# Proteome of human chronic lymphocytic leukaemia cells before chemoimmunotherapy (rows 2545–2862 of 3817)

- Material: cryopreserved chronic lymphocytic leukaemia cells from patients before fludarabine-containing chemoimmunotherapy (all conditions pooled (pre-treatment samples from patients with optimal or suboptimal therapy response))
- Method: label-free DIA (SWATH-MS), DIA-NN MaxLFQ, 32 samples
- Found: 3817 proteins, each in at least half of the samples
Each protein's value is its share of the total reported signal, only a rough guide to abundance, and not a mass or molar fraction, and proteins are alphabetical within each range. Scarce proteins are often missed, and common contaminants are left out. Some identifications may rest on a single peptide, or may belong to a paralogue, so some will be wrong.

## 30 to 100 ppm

- A2M
- AAMP
- AARSD1
- ABRACL
- ACY1
- ADNP
- AKT2
- ALG5
- ALG8
- ANKFY1
- ARFGEF2
- ARHGAP15
- ARHGAP44
- ARID1B
- ARIH1
- ASCC3
- ATAD1
- ATF7IP
- ATP2B4
- ATP6V1C1
- ATPAF2
- AUP1
- BCCIP
- BIN3
- BOD1L1
- BORCS5
- BPGM
- BRD2
- BTAF1
- BZW2
- C19orf25
- CAMK2G
- CAPN7
- CAPZA2
- CARM1
- CARMIL2
- CCDC47
- CCDC86
- CDKN1B
- CFAP20
- CHD3
- CIAO2B
- CIC
- CLN5
- CLPB
- CLPX
- COA6
- COLGALT1
- COMMD10
- CPSF4
- CTDP1
- CTR9
- CTSG
- CYBB
- CYRIA
- DCTN4
- DCTPP1
- DDX47
- DDX51
- DDX60
- DHRS1
- DHX8
- DIABLO
- DNAJB2
- DOK1
- DTNBP1
- DYNC1I2
- EDEM1
- EIF2B3
- EIF2B4
- EIF2B5
- ELOC
- ELP3
- ERCC2
- EXOC1
- F13A1
- FAF1
- FAM120C
- FBP1
- FDPS
- FKBP2
- FLYWCH2
- FNBP4
- FRYL
- GAA
- GALNT2
- GGA1
- GGACT
- GIT1
- GLG1
- GLIPR2
- GMEB1
- GOLGA2
- GPN1
- GSK3A
- GSTZ1
- GTF2B
- GTF2F2
- GTF3C3
- H1-2
- HARS2
- HDAC6
- HDLBP
- HECTD1
- HGH1
- HM13
- HSCB
- IGF2R
- IKBKB
- ILVBL
- INTS13
- IPO4
- IQGAP2
- IRAK4
- IRF5
- ITGAL
- IWS1
- KAT8
- KDM3B
- KLHL36
- KPNA3
- LCP2
- LMO7
- LRCH4
- MAD1L1
- MARCHF5
- MAX
- MCM3AP
- MCMBP
- MCRIP1
- MECR
- MED18
- MED29
- METAP1
- MICU1
- MLH1
- MLLT1
- MMAA
- MMRN1
- MOB2
- MON2
- MPHOSPH6
- MRNIP
- MRPL11
- MRPL18
- MRPL23
- MRPL43
- MRPS25
- MRPS34
- MRTO4
- MVD
- MYBBP1A
- MYO1C
- NCEH1
- NCK1
- NCK2
- NFKBIE
- NGLY1
- NIP7
- NOL11
- NOP9
- NRBP1
- NSL1
- NSMCE4A
- NUDT19
- ORC2
- OVCA2
- PAIP1
- PARL
- PARN
- PCYT2
- PDK2
- PDXK
- PEX19
- PFDN5
- PHIP
- PI4K2A
- PIGBOS1
- PIGS
- PIK3CD
- PLAA
- PLCB2
- PLCG1
- PLD3
- PLEKHO2
- PNPLA6
- POLD2
- POLDIP3
- POLG2
- PPIF
- PPME1
- PPP2R5A
- PPP2R5C
- PPP5C
- PPT1
- PPTC7
- PRF1
- PRG3
- PRKACB
- PRRC2C
- PSMG1
- PSTPIP1
- PTGR3
- PUDP
- PYM1
- RAB10
- RAB35
- RABGGTA
- RANGRF
- RAP2B
- RBM33
- RCC1L
- RDH13
- REPS1
- RFT1
- RFX1
- RIN3
- RING1
- RNF31
- RPL10
- RPL24
- RPL38
- RPP30
- RPS29
- RPUSD2
- RRP15
- SAP30BP
- SBF1
- SCYL1
- SDF2L1
- SEC11A
- SEL1L
- SENP7
- SERBP1
- SERPINH1
- SGTA
- SHC1
- SIPA1
- SLC25A1
- SLC30A9
- SLC35B2
- SLFN5
- SMAD3
- SMC5
- SMC6
- SMG9
- SMYD5
- SNX8
- SP4
- SRP54
- STAM
- STAMBPL1
- STIM1
- STX8
- TAB1
- TDP1
- TECPR1
- TFCP2
- TFEB
- TIGAR
- TIMM10
- TIMM10B
- TIMM23
- TLE1
- TLE3
- TLK1
- TMCO1
- TNFAIP8L2
- TNPO2
- TOMM34
- TOP1
- TOR1A
- TOR4A
- TPT1
- TRAPPC9
- TREX1
- TRIM33
- TRIM4
- TRIM65
- TRIP10
- TRIP12
- TRIR
- TRMT61A
- TSC22D4
- TSG101
- TSSC4
- TST
- TTC1
- TTC4
- TUBB1
- TUBGCP3
- UAP1L1
- UBA7
- UBE2A
- UBQLN1
- UGDH
- UHRF2
- USP15
- USP48
- VARS2
- VKORC1L1
- VPS26B
- VPS33B
- VPS41
- VTI1B
- VWA5A
- WARS2
- WBP2
- WDR12
- WDR4
- XPO4
- YARS2
- YBX3
- YEATS4
- ZBP1
- ZC3H18
- ZFPL1
- ZPR1